== Transducin/WD40 repeat-like superfamily protein (At5g19920) in Arabidopsis thaliana ==

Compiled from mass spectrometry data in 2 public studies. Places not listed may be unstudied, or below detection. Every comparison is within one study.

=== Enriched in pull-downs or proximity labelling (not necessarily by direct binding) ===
* streptavidin pull-downs from 10-day-old Arabidopsis thaliana seedlings; ACINUS-TurboID vs TurboID-YFP control: 26x (n=3)
* streptavidin pull-downs from 10-day-old Arabidopsis thaliana seedlings; PININ-TurboID vs TurboID-YFP control: quantified only in PININ-TurboID (n=3)
* streptavidin pull-downs from 10-day-old Arabidopsis thaliana seedlings; SR45-TurboID vs TurboID-YFP control: quantified only in SR45-TurboID (n=3)
* streptavidin pull-downs from biotin-treated Arabidopsis thaliana seedlings expressing TurboID fusions; ACINUS ΔRSB-TurboID pull-down vs YFP-TurboID control: 3.1x (n=3)
* streptavidin pull-downs from biotin-treated Arabidopsis thaliana seedlings expressing TurboID fusions; RSB-TurboID pull-down vs YFP-TurboID control: 7.2x (n=3)